SRM, Spermidine synthase in Bos taurus

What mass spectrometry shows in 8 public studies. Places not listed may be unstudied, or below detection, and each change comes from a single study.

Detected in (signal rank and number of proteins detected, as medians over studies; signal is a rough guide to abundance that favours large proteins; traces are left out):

submandibular gland: rank 540 of 3100 (1 study)
blastocyst: rank 580 of 2300 (1 study)
MDBK cells (Bos taurus with Caprine alphaherpesvirus 1): rank 960 of 3100 (1 study)
MDBK cells: rank 1000 of 3100 (1 study)
oocytes: rank 550 of 840 (1 study)
granulosa cells: rank 1800 of 4100 (1 study)
myoblasts: rank 2200 of 4800 (1 study)
rumen epithelium: rank 1900 of 3000 (1 study)
arcuate nucleus: rank 2600 of 4300 (1 study)